Probable sulfatase (atsG) in Mycobacterium tuberculosis [Q6MX51]

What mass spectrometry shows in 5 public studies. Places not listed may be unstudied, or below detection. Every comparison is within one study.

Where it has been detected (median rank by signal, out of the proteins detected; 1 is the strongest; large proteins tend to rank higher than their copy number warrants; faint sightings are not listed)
* cultured cells	#670 of 2500 (4 studies, 570 to 860)

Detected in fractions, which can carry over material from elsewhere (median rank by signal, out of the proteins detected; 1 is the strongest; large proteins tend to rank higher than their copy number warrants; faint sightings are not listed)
* cultured cells, culture medium	#180 of 730 (1 study)

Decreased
* acid stress pH 4.5 vs pH 6.5 — culture filtrate of Mycobacterium tuberculosis clinical isolate S169 cultures — 2.3-fold (n=3)